== Mitochondrial intermediate peptidase (oct-1) in Neurospora crassa ==

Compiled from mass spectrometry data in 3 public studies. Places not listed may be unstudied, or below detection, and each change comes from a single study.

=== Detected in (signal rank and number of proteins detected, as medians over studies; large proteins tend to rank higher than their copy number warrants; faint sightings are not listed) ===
cultured cells; #1500 of 3200 (2 studies, 1400 to 1700)
mycelium; #1700 of 3600 (1 study)
conidia; #2400 of 3600 (1 study)